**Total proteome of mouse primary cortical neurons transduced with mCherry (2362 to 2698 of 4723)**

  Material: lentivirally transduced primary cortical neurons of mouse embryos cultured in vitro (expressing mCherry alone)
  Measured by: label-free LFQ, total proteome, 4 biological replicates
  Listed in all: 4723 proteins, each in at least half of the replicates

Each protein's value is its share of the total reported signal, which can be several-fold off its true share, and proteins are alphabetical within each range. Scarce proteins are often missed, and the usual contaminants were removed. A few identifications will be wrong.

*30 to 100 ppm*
Iron-sulfur clusters transporter ABCB7, mitochondrial (Abcb7); Actin-binding LIM protein 2 (Ablim2); Acyl-coenzyme A thioesterase 13 (Acot13); Actin-like protein 6A (Actl6a); Adipose-secreted signaling protein (Adissp); 2-aminoethanethiol dioxygenase (Ado); 1-acyl-sn-glycerol-3-phosphate acyltransferase alpha (Agpat1); Alkyldihydroxyacetonephosphate synthase, peroxisomal (Agps); A-kinase anchor protein 8 (Akap8); RAC-gamma serine/threonine-protein kinase (Akt3); Alpha-aminoadipic semialdehyde dehydrogenase (Aldh7a1).
AMP deaminase 2 (Ampd2); Aminomethyltransferase, mitochondrial (Amt); Anaphase-promoting complex subunit 4 (Anapc4); Serine/threonine-protein phosphatase 6 regulatory ankyrin repeat subunit A (Ankrd28); Aldehyde oxidase 1 (Aox1); Adipocyte plasma membrane-associated protein (Apmap); Rho GTPase-activating protein 26 (Arhgap26); Rho GTPase-activating protein 39 (Arhgap39); Rho guanine nucleotide exchange factor 12 (Arhgef12); E3 ubiquitin-protein ligase ARIH1 (Arih1); ADP-ribosylation factor-like protein 2 (Arl2).
Armadillo repeat-containing protein 8 (Armc8); Actin-related protein 2/3 complex subunit 5-like protein (Arpc5l); Activating signal cointegrator 1 complex subunit 3 (Ascc3); Apoptosis regulator BAX (Bax); B-cell receptor-associated protein 31 (Bcap31); Betaine--homocysteine S-methyltransferase 1 (Bhmt); Bone morphogenetic protein 1 (Bmp1); 3'(2'),5'-bisphosphate nucleotidase 1 (Bpnt1); Transcription factor BTF3 (Btf3); Phospholipid transfer protein C2CD2L (C2cd2l); Carbonyl reductase [NADPH] 3 (Cbr3).
Protein CDV3 (Cdv3); Cilia- and flagella-associated protein 20 (Cfap20); Charged multivesicular body protein 2a (Chmp2a); Calcineurin B homologous protein 1 (Chp1); Anamorsin (Ciapin1); H(+)/Cl(-) exchange transporter 3 (Clcn3); ATP-dependent clpX-like chaperone, mitochondrial (Clpx); Cap-specific mRNA (nucleoside-2'-O-)-methyltransferase 1 (Cmtr1); Catechol O-methyltransferase (Comt); Coronin-7 (Coro7); Copine-1 (Cpne1).
Capping protein-inhibiting regulator of actin dynamics (Cracd); Quinone oxidoreductase-like protein 1 (Cryzl1); Casein kinase I isoform gamma-3 (Csnk1g3/Csnk1g2); Cleavage stimulation factor subunit 2 (Cstf2); Cleavage stimulation factor subunit 3 (Cstf3); CST complex subunit CTC1 (Ctc1); Transcriptional repressor CTCF (Ctcf); CBP80/20-dependent translation initiation factor (Ctif); RNA polymerase-associated protein CTR9 homolog (Ctr9); Cullin-4A (Cul4a); RIKEN cDNA D430041D05 gene (D430041D05Rik).
Triacylglycerol hydrolase DDHD2 (Ddhd2); D-dopachrome decarboxylase (Ddt); ATP-dependent RNA helicase DDX39A (Ddx39a); 2,4-dienoyl-CoA reductase [(3E)-enoyl-CoA-producing], mitochondrial (Decr1); DENN domain-containing protein 10 (Dennd10); Dehydrogenase/reductase SDR family member 13 (Dhrs13); ATP-dependent DNA/RNA helicase DHX36 (Dhx36); DnaJ homolog subfamily C member 10 (Dnajc10); Protein dpy-30 homolog (Dpy30); Dystrobrevin alpha (Dtna); Probable rRNA-processing protein EBP2 (Ebna1bp2).
Enoyl-CoA delta isomerase 1, mitochondrial (Eci1); ER membrane protein complex subunit 3 (Emc3); Emerin (Emd); Protein 4.1 (Epb41); Mammalian ependymin-related protein 1 (Epdr1); Ephrin type-A receptor 4 (Epha4); Ephrin type-B receptor 2 (Ephb2); Exocyst complex component 6 (Exoc6); Exocyst complex component 6B (Exoc6b); Fatty-acid amide hydrolase 1 (Faah); F-box/LRR-repeat protein 16 (Fbxl16).
F-box only protein 22 (Fbxo22); Ferrochelatase, mitochondrial (Fech); Flap endonuclease 1 (Fen1); Fibroblast growth factor 12 (Fgf12); Peptidyl-prolyl cis-trans isomerase FKBP2 (Fkbp2); Formin-binding protein 1-like (Fnbp1l); FXYD domain-containing ion transport regulator 6 (Fxyd6); Polypeptide N-acetylgalactosaminyltransferase 2 (Galnt2); Elongation factor G, mitochondrial (Gfm1); Glutaredoxin-1 (Glrx); GMP reductase 2 (Gmpr2).
Bifunctional UDP-N-acetylglucosamine 2-epimerase/N-acetylmannosamine kinase (Gne); N-acetylglucosamine-6-sulfatase (Gns); Golgin subfamily A member 3 (Golga3); Glutamate-rich WD repeat-containing protein 1 (Grwd1); Glutathione S-transferase A4 (Gsta4); General transcription factor 3C polypeptide 4 (Gtf3c4); Guanylate kinase (Guk1); Hydroxyacyl-coenzyme A dehydrogenase, mitochondrial (Hadh); Hydroxyacylglutathione hydrolase, mitochondrial (Hagh); Hepatoma-derived growth factor (Hdgf); E3 ubiquitin-protein ligase HECW1 (Hecw1).
E3 ubiquitin-protein ligase HERC2 (Herc2); Signal peptide peptidase (Hm13); GTPase HRas (Hras); (3R)-3-hydroxyacyl-CoA dehydrogenase (Hsd17b8); Immunoglobulin superfamily member 21 (Igsf21); Integrin-linked kinase-associated serine/threonine phosphatase 2C (Ilkap); Integrator complex subunit 3 (Ints3); IQ calmodulin-binding motif-containing protein 1 (Iqcb1); Probable E3 ubiquitin-protein ligase IRF2BPL (Irf2bpl); Integrin beta-1 (Itgb1); Integral membrane protein 2B (Itm2b).
Janus kinase and microtubule interacting protein 2 (Jakmip2); Uncharacterized protein KIAA0513 (Kiaa0513); UPF0606 protein KIAA1549 (Kiaa1549); Importin subunit alpha-5 (Kpna1); Serine beta-lactamase-like protein LACTB, mitochondrial (Lactb); Ragulator complex protein LAMTOR5 (Lamtor5); La-related protein 4B (Larp4b); La-related protein 7 (Larp7); DNA ligase 3 (Lig3); Protein ERGIC-53 (Lman1); Serine/threonine-protein kinase LMTK3 (Lmtk3).
Putative RNA-binding protein Luc7-like 1 (Luc7l); Melanoma-associated antigen D1 (Maged1); Malonyl-CoA-acyl carrier protein transacylase, mitochondrial (Mcat); Midasin (Mdn1); [F-actin]-monooxygenase MICAL3 (Mical3); Methylmalonyl-CoA mutase, mitochondrial (Mmut); MOB-like protein phocein (Mob4); Ras-related protein M-Ras (Mras); Large ribosomal subunit protein uL11m (Mrpl11); Large ribosomal subunit protein bL19m (Mrpl19); Large ribosomal subunit protein uL2m (Mrpl2).
Large ribosomal subunit protein uL30m (Mrpl30); Large ribosomal subunit protein mL39 (Mrpl39); Large ribosomal subunit protein mL41 (Mrpl41); Small ribosomal subunit protein uS17m (Mrps17); Small ribosomal subunit protein mS23 (Mrps23); Small ribosomal subunit protein mS26 (Mrps26); Small ribosomal subunit protein mS35 (Mrps35); Small ribosomal subunit protein bS6m (Mrps6); RNA-binding protein Musashi homolog 1 (Msi1); RNA-binding protein Musashi homolog 2 (Msi2); Phosphatidylinositol-3,5-bisphosphate 3-phosphatase MTMR2 (Mtmr2).
Metaxin-1 (Mtx1); NAD kinase 2, mitochondrial (Nadk2); Neuron navigator 3 (Nav3); NAD(P)H-hydrate epimerase (Naxe); Cytoplasmic protein NCK2 (Nck2); NADH dehydrogenase [ubiquinone] 1 beta subcomplex subunit 11, mitochondrial (Ndufb11); NADH dehydrogenase [ubiquinone] 1 beta subcomplex subunit 7 (Ndufb7); NADH dehydrogenase [ubiquinone] iron-sulfur protein 4, mitochondrial (Ndufs4); Adaptin ear-binding coat-associated protein 1 (Necap1); Ubiquitin-like protein NEDD8 (Nedd8); Na(+)/H(+) exchange regulatory cofactor NHE-RF1 (Nherf1).
60S ribosome subunit biogenesis protein NIP7 homolog (Nip7); Nipped-B-like protein (Nipbl); Nischarin (Nisch); Omega-amidase NIT2 (Nit2); Neuroligin-3 (Nlgn3); RNA-binding protein NOB1 (Nob1); H/ACA ribonucleoprotein complex subunit 3 (Nop10); Neuronal pentraxin receptor (Nptxr); Nuclear receptor-binding protein (Nrbp1); Neurogranin (Nrgn); Cytosolic 5'-nucleotidase 3A (Nt5c3a).
5'-nucleotidase domain containing 2 (Nt5dc2); Netrin-1 (Ntn1); Nuclear pore complex protein Nup153 (Nup153); Nuclear pore glycoprotein p62 (Nup62); Oxysterol-binding protein-related protein 1 (Osbpl1a); Oxysterol-binding protein-related protein 9 (Osbpl9); Mitochondrial inner membrane protein OXA1L (Oxa1l); Oxidation resistance protein 1 (Oxr1); Phosphofurin acidic cluster sorting protein 2 (Pacs2); Serine/threonine-protein kinase PAK 1 (Pak1); PALM2-AKAP2 fusion protein (Pakap).
ProSAAS (Pcsk1n); Prenylcysteine oxidase 1-like (Pcyox1l); cAMP and cAMP-inhibited cGMP 3',5'-cyclic phosphodiesterase 10A (Pde10a); 2',5'-phosphodiesterase 12 (Pde12); Dual specificity calcium/calmodulin-dependent 3',5'-cyclic nucleotide phosphodiesterase 1A (Pde1a); Sister chromatid cohesion protein PDS5 homolog A (Pds5a); Prefoldin subunit 5 (Pfdn5); Prefoldin subunit 6 (Pfdn6); Phytanoyl-CoA hydroxylase-interacting protein (Phyhip); GPI-anchor transamidase component PIGS (Pigs); GPI-anchor transamidase component PIGT (Pigt).
Phosphoinositide 3-kinase regulatory subunit 4 (Pik3r4); Inactive phospholipase C-like protein 2 (Plcl2); Pyridoxal phosphate homeostasis protein (Plpbp); Phosphomannomutase 2 (Pmm2); Phosphomevalonate kinase (Pmvk); PNMA family member 8B (Pnma8b); Calcium-independent phospholipase A2-gamma (Pnpla8); DNA-directed RNA polymerases I, II, and III subunit RPABC1 (Polr2e); DNA-directed RNA polymerases I, II, and III subunit RPABC3 (Polr2h); DNA-directed RNA polymerase III subunit RPC5 (Polr3e); Suppressor of SWI4 1 homolog (Ppan).
Peptidyl-prolyl cis-trans isomerase H (Ppih); Protein phosphatase 1 regulatory subunit 1A (Ppp1r1a); Nuclear inhibitor of protein phosphatase 1 (Ppp1r8); Serine/threonine-protein phosphatase 2A 55 kDa regulatory subunit B delta isoform (Ppp2r2d); PRA1 family protein 2 (Praf2); Proline-rich transmembrane protein 2 (Prrt2); Phosphoserine phosphatase (Psph); Prostaglandin E synthase 2 (Ptges2); Protein tyrosine phosphatase type IVA 2 (Ptp4a2); Receptor-type tyrosine-protein phosphatase alpha (Ptpra); Receptor-type tyrosine-protein phosphatase F (Ptprf).
Pumilio homolog 3 (Pum3); Ras-related protein Rab-33A (Rab33a); Ras-related protein Rab-33B (Rab33b); Ras-related protein Rab-39B (Rab39b); Ras-related protein Rab-4B (Rab4b); Ran-binding protein 9 (Ranbp9); Pre-mRNA-splicing factor RBM22 (Rbm22); RNA-binding protein 8A (Rbm8a); Receptor expression-enhancing protein 2 (Reep2); Repulsive guidance molecule A (Rgma); Ribosomal oxygenase 1 (Riox1).
Rho family-interacting cell polarization regulator 1 (Ripor1); E3 ubiquitin-protein ligase RING2 (Rnf2); E3 ubiquitin-protein ligase BRE1A (Rnf20); E3 ubiquitin-protein ligase BRE1B (Rnf40); Ribonuclease inhibitor (Rnh1); Aminopeptidase B (Rnpep); Replication protein A 70 kDa DNA-binding subunit (Rpa1); Ribose-5-phosphate isomerase (Rpia); Ribosome biogenesis regulatory protein homolog (Rrs1); DNA-binding protein SATB2 (Satb2); Sodium channel protein type 2 subunit alpha (Scn2a/Scn3a).
Signal peptide, CUB and EGF-like domain-containing protein 1 (Scube1); N-terminal kinase-like protein (Scyl1); Protein transport protein Sec16A (Sec16a); Translocation protein SEC62 (Sec62); Selenium-binding protein 2 (Selenbp2/Selenbp1); Sentrin-specific protease 3 (Senp3); NAD-dependent protein deacetylase sirtuin-2 (Sirt2); Mitochondrial adenyl nucleotide antiporter SLC25A23 (Slc25a23); Long-chain fatty acid transport protein 1 (Slc27a1); Sodium- and chloride-dependent GABA transporter 1 (Slc6a1); Stromal membrane-associated protein 2 (Smap2).
SWI/SNF-related matrix-associated actin-dependent regulator of chromatin subfamily A member 2 (Smarca2); SWI/SNF-related matrix-associated actin-dependent regulator of chromatin subfamily D member 3 (Smarcd3); Sphingomyelin phosphodiesterase 4 (Smpd4); Small nuclear ribonucleoprotein E (Snrpe); SNW domain-containing protein 1 (Snw1); SPATS2-like protein (Spats2l); Signal peptidase complex subunit 3 (Spcs3); Protein spire homolog 1 (Spire1); Serine/arginine-rich splicing factor 9 (Srsf9); Single-stranded DNA-binding protein, mitochondrial (Ssbp1); Serine/threonine-protein kinase 4 (Stk4).
Sulfotransferase 4A1 (Sult4a1); Small ubiquitin-related modifier 1 (Sumo1); TAF15 RNA polymerase II, TATA box binding protein (TBP)-associated factor (Taf15); F-box-like/WD repeat-containing protein TBL1X (Tbl1x); Transducin beta-like protein 2 (Tbl2); TRPM8 channel-associated factor 1 (Tcaf1); Transcription elongation factor A protein-like 5 (Tceal5); Transcription factor 20 (Tcf20); T-complex protein 11-like protein 1 (Tcp11l1); Transmembrane protein 132A (Tmem132a); Mitochondrial import receptor subunit TOM34 (Tomm34).
Tropomyosin alpha-1 chain (Tpm1); Trafficking protein particle complex subunit 4 (Trappc4); Trafficking protein particle complex subunit 9 (Trappc9); Elongation factor Ts, mitochondrial (Tsfm); Thiosulfate sulfurtransferase (Tst); Tetratricopeptide repeat protein 5 (Ttc5); Tubulin--tyrosine ligase (Ttl); Twinfilin-2 (Twf2); Thioredoxin domain-containing protein 9 (Txndc9); Ubiquitin conjugation factor E4 A (Ube4a); Ubiquitin-like protein 7 (Ubl7).
UBX domain-containing protein 1 (Ubxn1); Ubiquitin-fold modifier 1 (Ufm1); Cytochrome b-c1 complex subunit 6, mitochondrial (Uqcrh); Ubiquitin carboxyl-terminal hydrolase 38 (Usp38); U3 small nucleolar RNA-associated protein 18 homolog (Utp18); Spermatogenesis-defective protein 39 homolog (Vipas39); Vacuolar protein sorting-associated protein 41 homolog (Vps41); Serine/threonine-protein kinase VRK1 (Vrk1); WD repeat-containing protein 11 (Wdr11); Pre-mRNA-splicing factor SYF1 (Xab2); 5'-3' exoribonuclease 1 (Xrn1).
3'-5' RNA helicase YTHDC2 (Ythdc2); Transcriptional repressor protein YY1 (Yy1/Yy2); Zinc finger and BTB domain-containing protein 18 (Zbtb18); Zinc finger CCCH domain-containing protein 18 (Zc3h18); BUB3-interacting and GLEBS motif-containing protein ZNF207 (Znf207); Protein zyg-11 homolog B (Zyg11b).

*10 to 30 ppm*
Acetyl-coenzyme A synthetase 2-like, mitochondrial (Acss1); Anaphase-promoting complex subunit 2 (Anapc2); MICOS complex subunit Mic26 (Apoo); RNA helicase aquarius (Aqr); Ubiquitin-like-conjugating enzyme ATG3 (Atg3); Bromodomain-containing protein 1 (Brd1); Cytochrome c oxidase subunit 7A2, mitochondrial (Cox7a2); Crk-like protein (Crkl); Diacylglycerol kinase eta (Dgkh); Epsin-2 (Epn2); Large ribosomal subunit protein mL64 (Gadd45gip1); GDP-L-fucose synthase (Gfus).
Guanine nucleotide-binding protein-like 3-like protein (Gnl3l); Golgi-associated PDZ and coiled-coil motif-containing protein (Gopc); 3-hydroxyisobutyrate dehydrogenase, mitochondrial (Hibadh); Cation-independent mannose-6-phosphate receptor (Igf2r); E3 ubiquitin-protein ligase KCMF1 (Kcmf1); Leucine-rich glioma-inactivated protein 1 (Lgi1); Protein LSM14 homolog B (Lsm14b); E3 ubiquitin-protein ligase MARCHF5 (Marchf5); Acyl-coenzyme A thioesterase MBLAC2 (Mblac2); Transport and Golgi organization protein 1 homolog (Mia3); Large ribosomal subunit protein mL65 (Mrps30); Neutral cholesterol ester hydrolase 1 (Nceh1).
Polynucleotide 5'-hydroxyl-kinase NOL9 (Nol9); [Pyruvate dehydrogenase (acetyl-transferring)] kinase isozyme 1, mitochondrial (Pdk1); Phosphatase and actin regulator 1 (Phactr1); 5'-AMP-activated protein kinase subunit gamma-1 (Prkag1); Pyrroline-5-carboxylate reductase 1, mitochondrial (Pycr1); Receptor expression-enhancing protein 1 (Reep1); Regulator of microtubule dynamics protein 3 (Rmdn3); Protein sel-1 homolog 1 (Sel1l); Septin-8 (Septin8); Splicing factor 3A subunit 2 (Sf3a2); Splicing factor 3B subunit 5 (Sf3b5); Mitochondrial glutamate carrier 2 (Slc25a18).
Large neutral amino acids transporter small subunit 1 (Slc7a5); Tuftelin-interacting protein 11 (Tfip11); Tetratricopeptide repeat protein 7B (Ttc7b); Ubiquitin recognition factor in ER-associated degradation protein 1 (Ufd1); 2-hydroxyacylsphingosine 1-beta-galactosyltransferase (Ugt8); Cytochrome b-c1 complex subunit 9 (Uqcr10); Vang-like protein 2 (Vangl2); YTH domain-containing family protein 2 (Ythdf2); Outer kinetochore KNL1 complex subunit ZWINT (Zwint).